**Mus musculus Chaf1b (Chromatin assembly factor 1 subunit B)**

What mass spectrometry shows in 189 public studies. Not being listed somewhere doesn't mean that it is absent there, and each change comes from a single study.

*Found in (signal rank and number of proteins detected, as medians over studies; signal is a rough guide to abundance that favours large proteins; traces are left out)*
- B cells; #600 of 7500 (1 study)
- Hepa 1-6 cells; #660 of 7800 (1 study)
- B16-F10 cells; #1200 of 7400 (1 study)
- somites; #1300 of 7500 (1 study)
- anterior presomitic mesoderm; #1400 of 7500 (1 study)
- posterior presomitic mesoderm; #1400 of 7400 (1 study)
- bone marrow inflammatory monocytes; #1400 of 6700 (1 study)
- Th17 cells; #1300 of 6000 (1 study)
- Th2 cells; #1500 of 7200 (2 studies, 1400 to 1500)
- retinal progenitor cells; #1200 of 4700 (1 study)
- MH22a cells; #1600 of 6300 (1 study)
- N9 microglia; #1700 of 6300 (1 study)
- J774A.1 cells; #1700 of 5900 (1 study)
- lymph node T cells; #1800 of 7000 (1 study)
- blood progenitor cells; #2000 of 8300 (1 study)
- bone marrow pro/pre-B cells; #1400 of 4200 (1 study)
- fibroblasts; #1500 of 4800 (1 study)
- MEF cells; #1600 of 5100 (1 study)
- activated splenocytes; #1600 of 5000 (1 study)
- colon (Mus musculus with Citrobacter rodentium); #1600 of 4700 (1 study)
- head; #1700 of 5800 (1 study)
- preCFU-E bone marrow progenitors; #1500 of 4400 (1 study)
- E0771 cells; #1800 of 6000 (1 study)
- ML-1 cells; #2000 of 7000 (1 study)
- CGR8 cells; #1900 of 6000 (1 study)
- kidney medullary cells; #1600 of 4200 (1 study)
- mIMCD-3 cells; #1800 of 5100 (2 studies, 1400 to 2100)
- BMA3.1A7 cells; #1900 of 5500 (1 study)
- cytotoxic T cells; #2000 of 6600 (5 studies, 2000 to 2500)
- embryo; #1900 of 5700 (1 study)
- T cells; #2100 of 6800 (2 studies, 2100 to 2200)
- hematopoietic progenitor cells; #2100 of 6600 (1 study)
- LLC cells; #2000 of 5500 (1 study)
- CD8+ T cells; #2200 of 6800 (9 studies, middle half 1800 to 2300)
- spinal cord macrophages; #2500 of 8400 (1 study)
- embryo head; #2400 of 7400 (1 study)
- preMegE bone marrow progenitors; #1800 of 4200 (1 study)
- primary myoblasts; #2200 of 6000 (1 study)
- lung tumor; #1900 of 4400 (1 study)
- Pfa1 cells; #1800 of 4100 (1 study)
- embryonic stem cells; #2100 of 5000 (23 studies, middle half 1700 to 2400)
- MutuDC cells; #2400 of 6400 (1 study)
- thymus; #2600 of 7800 (3 studies, 2400 to 3600)
- Hoxb8-FL cells; #1500 of 2600 (1 study)
- Neuro-2a cells; #2600 of 7200 (2 studies, 2300 to 2900)
- embryonic fibroblasts; #2400 of 6400 (18 studies, middle half 1800 to 3300)
- neural stem cells; #2500 of 6200 (2 studies, 2100 to 2800)
- leukemia stem cells; #2400 of 6100 (2 studies, 2000 to 2900)
- Ba/F3 cells; #2300 of 5300 (2 studies, 1800 to 2900)
- NIH-3T3 cells; #2500 of 6200 (4 studies, 1900 to 2700)
- neuroblastoma tumor; #2900 of 8200 (2 studies, 2800 to 3000)
- CD4+ T cells; #2600 of 6600 (4 studies, 1600 to 2700)
- T-cell blasts; #2100 of 4100 (1 study)
- RAW264.7 cells; #2500 of 5700 (2 studies, 2200 to 2800)
- NSC-34 cells; #2600 of 6300 (1 study)
- gastruloids; #2400 of 5000 (1 study)
- IMG microglial cells; #3000 of 7700 (2 studies, 2700 to 3300)
- oocytes; #2400 of 4700 (2 studies, 2200 to 2500)
- B16 cells; #2600 of 5600 (1 study)
- CLU177 cells; #2200 of 4100 (1 study)
- hepatoma cells; #3300 of 8600 (1 study)
- immortalized bone marrow-derived macrophages; #2400 of 4400 (3 studies, 2300 to 2400)
- AML cells; #2800 of 5600 (1 study)
- pre-B cells; #2100 of 3100 (1 study)
- colon epithelial cells; #3000 of 6200 (2 studies, 2000 to 3900)
- spleen; #3400 of 8100 (4 studies, 2700 to 5300)
- pancreatic cancer organoids; #2800 of 5100 (1 study)
- GT1-7 cells; #2400 of 3700 (1 study)
- spermatogonia; #3100 of 5900 (2 studies, 2600 to 3500)
- bone marrow; #3500 of 7600 (2 studies, 3400 to 3600)
- pluripotent stem cells; #3300 of 7000 (1 study)
- small cell lung cancer cells; #3100 of 5700 (1 study)
- neocortex; #2900 of 5100 (1 study)
- activated CD4+ T cells; #2800 of 4600 (2 studies, 2700 to 2900)
- activated B cells; #3700 of 7800 (2 studies, 2700 to 4700)
- lineage-negative bone marrow cells; #2700 of 4000 (1 study)
- BV-2 cells; #3300 of 6200 (3 studies, 2900 to 3700)
- bone marrow-derived macrophages; #3400 of 6300 (3 studies, 2300 to 3700)
- calvaria; #2900 of 4600 (1 study)
- C2C12 cells; #3700 of 7200 (1 study)
- intestinal organoids; #3300 of 5300 (2 studies, 3100 to 3400)
- spinal cord neural stem cells; #3300 of 5400 (1 study)
- muscle stem cells; #3700 of 6900 (1 study)
- full-grown oocytes; #2900 of 4200 (1 study)
- MIN6 cells; #4100 of 8300 (1 study)
- γδT17 cells; #3600 of 6100 (1 study)
- tenocytes; #3700 of 6200 (1 study)
- Hoxb8 progenitor cells; #3300 of 4800 (1 study)
- lung adenocarcinoma cells; #3600 of 5500 (1 study)
- pancreatic epithelial cells; #3600 of 5400 (1 study)
- mini-oocytes; #3800 of 6000 (1 study)
- testis; #5000 of 9600 (2 studies, 3700 to 6300)
- LM3 cells; #3900 of 5800 (1 study)
- spinal cord stem cell cultures; #4500 of 7700 (1 study)
- cardiac outflow tract; #4200 of 6200 (1 study)
- cortical astrocytes; #4400 of 6500 (1 study)
- pancreatic cancer cells; #4600 of 7100 (1 study)
- spermatocytes; #4600 of 7000 (1 study)
- ovary; #5200 of 7900 (1 study)

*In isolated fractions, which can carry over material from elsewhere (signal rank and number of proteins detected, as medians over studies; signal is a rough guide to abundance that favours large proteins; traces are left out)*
- embryonic fibroblasts, chromatin gradient fraction 5; #170 of 570 (1 study)
- embryonic fibroblasts, chromatin gradient fraction 4; #400 of 1900 (1 study)
- embryonic stem cells, nucleus; #1300 of 6700 (1 study)
- embryonic stem cells, nuclear extract; #990 of 3800 (1 study)
- embryonic stem cells, chromatin; #1100 of 4200 (3 studies, 1000 to 1400)
- stem cells, chromatin; #1200 of 4300 (1 study)

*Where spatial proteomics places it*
- nuclear chromatin; E14TG2a cells
- chromatin; E14TG2a cells

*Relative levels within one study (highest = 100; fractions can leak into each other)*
- fractions of neural stem cells: nucleus 100, whole 19, cytosol 15

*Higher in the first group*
- 50 uM H2O2 for 12 h vs untreated, in mouse 661W photoreceptor-derived cells: 1.3-fold (n=3)
- LPS + IL-4 stimulation vs naive, in primary B cells from mouse lymph nodes, activated in culture: quantified only in LPS + IL-4 (n=3)
- activated vs naive, in primary B cells from mouse lymph nodes: quantified only in Activated control (n=3)
- LPS and IL-4 (24 h) vs naive, in CD19+ B cells sorted from lymph nodes of adult C57BL/6 mice: quantified only in LPS + IL-4 (n=3)
- anti-CD40 (40 h) vs naive, in B cells purified from lymph nodes of adult C57BL/6 mice: quantified only in CD40 (n=3)
- anti-CD40 + IL-4 (40 h) vs naive, in B cells purified from lymph nodes of adult C57BL/6 mice: quantified only in CD40 + IL-4 (n=3)
- anti-IgM (40 h) vs naive, in B cells purified from lymph nodes of adult C57BL/6 mice: quantified only in IgM (n=3)
- anti-IgM + anti-CD40 (40 h) vs naive, in B cells purified from lymph nodes of adult C57BL/6 mice: quantified only in IgM + CD40 (n=3); this study has 2 more such comparisons
- T-cadherin siRNA vs control siRNA, in C2C12 mouse myotubes: 2.1-fold (n=4)
- late G1 (high phospho-Rb) vs G0/early G1 (low phospho-Rb), in activated OT-1 CD8 T cells expanded in culture from mouse lymph nodes, fixed and sorted by cell cycle phase: 1.5-fold (n=3)
- CD3/CD28 stimulation for 48 h vs not stimulated, Foxk1 knockout, in CD8+ T cells from wild-type mice: 7.8-fold (n=4)
- Kras G12D induction (doxycycline 24 h) vs uninduced, in organic phase (non-RNA-bound) protein fraction (OOPS) of mouse iKras pancreatic ductal adenocarcinoma cells: 1.8-fold (n=8)
- LPS (24 h) vs untreated, in immortalized mouse macrophages (wild type): 2.2-fold (n=3)
- LPS (6 h) vs untreated, in MARCKS knockout cells, in immortalized mouse macrophages with CRISPR MARCKS knockout: 2.3-fold (n=3)
- LPS (24 h) vs untreated, in MARCKS knockout cells, in immortalized mouse macrophages with CRISPR MARCKS knockout: 3.1-fold (n=3)
- valinomycin with oleic acid vs valinomycin alone, in mouse NIH-3T3 fibroblasts: quantified only in Valinomycin + oleic acid (n=3)
- postnatal day 5 vs day 2, in oocytes isolated from mouse ovaries: 2.1-fold (n=6)

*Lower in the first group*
- Eif4a1 knockout vs wild type, in splenic B cells from Cd23-cre mice activated for 24 h on CD40L-expressing feeder cells with IL-4: 3-fold (n=3)
- Myc knockout vs control, in splenic follicular B cells from mice, sorted and activated in culture with anti-IgM and IL-4 for 24 h: 21-fold (n=3)
- rapamycin vs no rapamycin, both with anti-IgM + anti-CD40 + IL-4, in primary B cells from mouse lymph nodes, activated in culture: 5.4-fold (n=3)
- TLR9 ligand added vs none, in Rock1 knockout B cells stimulated with anti-IgM and anti-CD40, in splenic CD23+ B cells from mice, purified and stimulated in vitro: 1.4-fold (n=4)
- Compound 27 Elovl1 inhibitor (5 days) vs vehicle, in cytoplasmic fraction of bone marrow cells from INR leukemic mice co-cultured with bone marrow endothelial cells: 1.7-fold (n=3)
- Compound 27 Elovl1 inhibitor (7 days) vs vehicle, in membrane fraction of bone marrow cells from INR leukemic mice co-cultured with bone marrow endothelial cells: 1.9-fold (n=3)
- Tmed10 knockout vs non-targeting control sgRNA, in anti-CD3-activated CD8 T cells from spleens of OT-I/Cas9 mice, expanded in culture: 1.5-fold (n=6)
- Ctu1 knockout vs control, both with 50 nM rapamycin, in mouse EPP2 pancreatic cancer cells with doxycycline-induced Cas9: 1.7-fold (n=5)
- Elp3 knockout vs control, both with 50 nM rapamycin, in mouse EPP2 pancreatic cancer cells with doxycycline-induced Cas9: 2-fold (n=5)
- 50 nM rapamycin (40 h) vs DMSO in Ctu1 knockout cells, in mouse EPP2 pancreatic cancer cells with doxycycline-induced Cas9: 1.8-fold (n=5)
- 50 nM rapamycin (40 h) vs DMSO in Elp3 knockout cells, in mouse EPP2 pancreatic cancer cells with doxycycline-induced Cas9: 1.8-fold (n=5)
- day 4 neutrophils vs day 0 progenitors, control cells, in neutrophils differentiated from mouse Hoxb8 cells for 4 days vs mouse Hoxb8 cell-derived progenitors, before differentiation: 1.6-fold (n=3)
- Pam3CSK4 (100 ng/mL, 6 h) vs untreated, in immortalized bone-marrow-derived macrophages from mice: 2.7-fold (n=3)
- extracellular Kdo2-lipid A (1 ng/mL, 24 h) vs untreated, in immortalized bone-marrow-derived macrophages from mice: 2.4-fold (n=3)
- differentiated enterocyte-like state (Wnt inhibition with IWP-2) vs crypt-like state (Wnt stimulation with CHIR99021), in mini-gut organoids grown from mouse Lgr5+ intestinal stem cells in Matrigel: 5.8-fold (n=3)
- differentiated (Wnt inhibition, IWP-2) vs crypt-like (Wnt stimulation, CHIR99021), in mini-gut organoids grown in Matrigel from mouse Lgr5+ intestinal stem cells: 6.4-fold (n=3)
- cisplatin-treated alveolar lesions vs vehicle-treated central lesions, in microdissected small cell lung cancer tumor areas from formalin-fixed lungs of RPF genetically engineered mice: 5.1-fold (n=3)
- Neisseria OMVs (50 µg/mL, 24 h) vs PBS, in mouse macrophages in culture: 3.1-fold (n=3)
- IL-4 vs untreated, in cultured primary mouse mast cells: 2.9-fold (n=4)
- IgE and IL-4 vs untreated, in cultured primary mouse mast cells: 2.8-fold (n=4)
- IgE and IL-33 vs untreated, in cultured primary mouse mast cells: 1.9-fold (n=4)
- IL-4 and IL-33 vs untreated, in cultured primary mouse mast cells: 2.2-fold (n=4)
- IgE, IL-4 and IL-33 vs untreated, in cultured primary mouse mast cells: 2.3-fold (n=4)
- 8F mini-oocytes (day 21) vs in vivo fully grown oocytes, in oocyte-like cells (mini-oocytes) induced in culture from mouse embryonic stem cells vs fully grown oocytes collected from ovaries of mice: 1.5-fold (n=3)
- E15.5 vs E14, in neocortex lysate of CD-1 mice: 2.4-fold (n=3)
- postnatal day 15 vs day 10, in oocytes isolated from mouse ovaries: 1.8-fold (n=6)
- ERK inhibitor (24 h) vs DMSO, in primary myoblasts isolated from mouse gastrocnemius muscle and expanded in culture: quantified only in DMSO control (n=3)
- 4 weeks vs 1 week of age, in spleen of C57BL/6J mice: 2.4-fold (n=10)
- 8 weeks vs 4 weeks of age, in spleen of C57BL/6J mice: 1.9-fold (n=10)
- fluvastatin pre-treatment vs none, both LPS + IL-4 in normal medium, in splenic B cells from adult C57BL/6J mice: 1.8-fold (n=4)

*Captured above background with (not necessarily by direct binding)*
- ATG7(2) pull-down vs empty vector pull-down, in anti-FLAG pull-downs from Atg7 knockout mouse embryonic fibroblasts: quantified only in ATG7(2) bait (n=3)
- EdU pulse vs DMSO control, harvested immediately, in streptavidin pull-downs of EdU-labelled DNA-bound proteins from murine polyomavirus-infected C57 mouse embryonic fibroblasts: quantified only in Pulse EdU (n=5)

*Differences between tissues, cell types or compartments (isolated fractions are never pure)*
- nucleus vs whole cell input, in mouse neural stem cells: 5.4-fold higher (n=4)
- nucleus vs cytosol, in mouse neural stem cells: 6.4-fold higher (n=4)

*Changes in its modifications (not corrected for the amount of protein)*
- S417 phosphorylation (Q9D0N7): HBSS starvation (1 h) vs fed DMEM, in ULK1-re-expressing cells, in ULK1/ULK2 double knockout mouse embryonic fibroblasts: 1.6-fold higher (n=5)
- S422 phosphorylation (Q9D0N7): Ybx1 shRNA knockdown vs non-targeting shRNA, in mouse Ba/F3 pro-B cells expressing JAK2 V617F: 1.9-fold higher (n=4)
- S435 phosphorylation (Q9D0N7): ruxolitinib and EPO vs EPO alone, wild-type JAK2, in mouse Ba/F3 pro-B cells expressing JAK2: 3.3-fold lower (n=4)
- S436 phosphorylation (Q9D0N7): 72 h of epiblast-like cell induction vs untreated, in mouse embryonic stem cells (E14TG2a) differentiated towards epiblast-like cells: 1.9-fold higher (n=4)
- S436 phosphorylation (Q9D0N7): 4OHT induction of cRAF-ErT2 (2 h) vs non-induced, both with DMSO, in Erk1-knockout, Erk2-null mouse embryonic stem cells expressing analogue-sensitive Erk2 Q103A and inducible cRAF-ErT2: 1.8-fold higher (n=3)
- S436 phosphorylation (Q9D0N7): Fgfr2 lacking exon 18 overexpression vs GFP, in mouse NMuMG mammary epithelial cells stably expressing the indicated construct: 1.5-fold lower (n=4)
- S442 phosphorylation (Q9D0N7): 72 h of epiblast-like cell induction vs untreated, in mouse embryonic stem cells (E14TG2a) differentiated towards epiblast-like cells: 2.4-fold higher (n=4)
- S442 phosphorylation (Q9D0N7): 4OHT induction of cRAF-ErT2 (2 h) vs non-induced, both with DMSO, in Erk1-knockout, Erk2-null mouse embryonic stem cells expressing analogue-sensitive Erk2 Q103A and inducible cRAF-ErT2: 2.1-fold higher (n=3)
- S456 phosphorylation (Q9D0N7): quizartinib (24 h) vs untreated, in mouse Ba/F3 cells expressing FLT3-ITD with the insertion in the juxtamembrane domain: 2.3-fold lower (n=4)
- S456 phosphorylation (Q9D0N7): 72 h of epiblast-like cell induction vs untreated, in mouse embryonic stem cells (E14TG2a) differentiated towards epiblast-like cells: 2.5-fold higher (n=4)
- S465 phosphorylation (Q9D0N7): day 3 vs day 1 after plating, wild-type Erk1, in mouse NIH3T3 cell clones stably expressing human Erk1: 2.3-fold lower (n=3)
- S465 phosphorylation (Q9D0N7): day 3 vs day 1 after plating, Erk1 R84H, in mouse NIH3T3 cell clones stably expressing human Erk1: 3.5-fold lower (n=3)
- S465 phosphorylation (Q9D0N7): BVD-523 vs no inhibitor, Erk1 R84S, day 3, in mouse NIH3T3 cell clones stably expressing human Erk1: 3-fold lower (n=3)
- T440 phosphorylation (Q9D0N7): 4OHT induction of cRAF-ErT2 (2 h) vs non-induced, both with DMSO, in Erk1-knockout, Erk2-null mouse embryonic stem cells expressing analogue-sensitive Erk2 Q103A and inducible cRAF-ErT2: 2.3-fold higher (n=3)
- T440 phosphorylation (Q9D0N7): 1-NM-PP1 vs DMSO pretreatment, both with 4OHT induction, in Erk1-knockout, Erk2-null mouse embryonic stem cells expressing analogue-sensitive Erk2 Q103A and inducible cRAF-ErT2: 2-fold lower (n=3)